Os04g0602100 protein (Os04g0602100) in Oryza sativa

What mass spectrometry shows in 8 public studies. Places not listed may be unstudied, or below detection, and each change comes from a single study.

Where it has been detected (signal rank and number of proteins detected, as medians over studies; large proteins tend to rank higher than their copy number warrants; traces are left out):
leaf	#180 of 6800 (6 studies, 110 to 1800)
seedling	#180 of 4200 (1 study)
shoot	#480 of 4300 (1 study)
shoot (Oryza sativa with Rhizoctonia solani)	#500 of 4300 (1 study)
leaf (Oryza sativa with Schizotetranychus oryzae)	#250 of 510 (1 study)

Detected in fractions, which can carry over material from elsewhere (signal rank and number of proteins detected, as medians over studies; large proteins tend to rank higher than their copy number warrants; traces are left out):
shoot, extracellular vesicles (Oryza sativa with Rhizoctonia solani)	#510 of 3300 (1 study)
shoot, extracellular vesicles	#800 of 3900 (1 study)

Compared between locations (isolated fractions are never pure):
seed vs leaf, in Oryza sativa: 15-fold lower (n=3)